Arabidopsis thaliana Peptide chain release factor APG3, chloroplastic (APG3)

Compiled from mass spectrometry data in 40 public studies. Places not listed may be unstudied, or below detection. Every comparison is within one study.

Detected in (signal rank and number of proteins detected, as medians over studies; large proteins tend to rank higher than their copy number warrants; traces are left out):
rosette; no. 990 of 3100 (4 studies, 760 to 1600)
shoot; no. 1500 of 4100 (4 studies, 840 to 2600)
embryo; no. 1100 of 1900 (1 study)
seedling; no. 1800 of 4700 (15 studies, middle half 1600 to 2300)
leaf; no. 1500 of 3100 (8 studies, middle half 1300 to 1800)
seedling (Arabidopsis thaliana with Actinacidiphila bryophytorum); no. 1500 of 2400 (1 study)
whole plant; no. 2100 of 4600 (5 studies, 1900 to 2800)
seedling (Arabidopsis thaliana with Actinacidiphila cocklensis); no. 1500 of 2400 (1 study)
cultured cells; no. 1900 of 3500 (1 study)
leaf epidermis; no. 2400 of 3700 (1 study)

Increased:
cold (5 °C, 7 days) in the dark vs 20 °C at standard light, both with dexamethasone, in leaves of hydroponically grown Arabidopsis thaliana plants carrying dexamethasone-inducible Agrobacterium ipt (DEX:IPT): 2.9-fold
imbibed (48 h) vs after-ripened seeds, monosomal fraction, in seeds of Arabidopsis thaliana accession Col-0: 3.8-fold (n=3)
24 h white light vs 0 h (etiolated), in whole seedlings of Arabidopsis thaliana Col-0 grown 3 days in the dark: 3.1-fold (n=3)
48 h white light vs 0 h (etiolated), in whole seedlings of Arabidopsis thaliana Col-0 grown 3 days in the dark: 3-fold (n=3)
72 h white light vs 0 h (etiolated), in whole seedlings of Arabidopsis thaliana Col-0 grown 3 days in the dark: 3-fold (n=3)
96 h white light vs 0 h (etiolated), in whole seedlings of Arabidopsis thaliana Col-0 grown 3 days in the dark: 3.3-fold (n=3)
light-grown vs dark-grown, in Arabidopsis thaliana cell suspension cultures: 1.9-fold (n=4)

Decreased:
Cvi-0 vs Col-0, imbibed seeds, monosomal fraction, in seeds of Arabidopsis thaliana accession Cvi-0 vs seeds of Arabidopsis thaliana accession Col-0: 2.7-fold (n=3)
lincomycin vs untreated, in Col-0, in 6-day-old Arabidopsis thaliana Col-0 seedlings: 2.8-fold (n=3)
lincomycin vs untreated, in gun1-102 mutant, in 6-day-old Arabidopsis thaliana gun1-102 mutant seedlings: 2.4-fold (n=3)
carbon starvation vs control with carbon, in Arabidopsis thaliana Col-0 plants: 2.3-fold (n=4)
nitrogen starvation vs control with nitrogen, in Arabidopsis thaliana Col-0 plants: 9.4-fold (n=4)
carbon starvation vs control with carbon, in atg5 knockout, in Arabidopsis thaliana plants: 2.3-fold (n=4)
nitrogen starvation vs control with nitrogen, in atg5 knockout, in Arabidopsis thaliana plants: 18-fold (n=4); this study has 4 more such comparisons